papss2b 3'-phosphoadenosine 5'-phosphosulfate synthase 2, Danio rerio [Q802U9]

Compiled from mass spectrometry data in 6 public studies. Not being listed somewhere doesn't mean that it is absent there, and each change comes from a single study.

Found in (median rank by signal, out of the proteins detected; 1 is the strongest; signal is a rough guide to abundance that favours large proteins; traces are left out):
  PAC2 cells  no. 1600 of 6400 (1 study)
  larval trunk  no. 2100 of 5700 (1 study)
  sperm  no. 2200 of 4700 (1 study)
  liver  no. 2700 of 5200 (1 study)
  atrium  no. 3500 of 5300 (1 study)

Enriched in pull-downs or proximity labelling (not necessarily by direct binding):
  BONCAT (DBCO-agarose click) pull-downs from whole zebrafish larvae | AHA-labeled (4 mM, 48 h) vs unlabeled control | 5x (n=3)